IL1RAP Interleukin-1 receptor accessory protein, Macaca mulatta

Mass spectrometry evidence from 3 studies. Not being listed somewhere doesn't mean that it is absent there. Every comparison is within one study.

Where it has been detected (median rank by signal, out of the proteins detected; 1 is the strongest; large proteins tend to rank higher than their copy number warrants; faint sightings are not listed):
• seminal plasma: #280 of 1600 (1 study)
• thyroid gland: #2200 of 5000 (1 study)
• lung: #3000 of 6200 (1 study)
• skin of back: #2800 of 5300 (1 study)
• fallopian tube: #4100 of 6400 (1 study)

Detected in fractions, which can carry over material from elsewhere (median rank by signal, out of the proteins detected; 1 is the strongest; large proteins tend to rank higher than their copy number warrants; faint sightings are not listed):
• amniotic fluid, depleted of abundant proteins: #260 of 1300 (1 study)

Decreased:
• gestation day 110 vs day 85, in albumin-depleted amniotic fluid from pregnant rhesus macaques: 1.5× (n=7)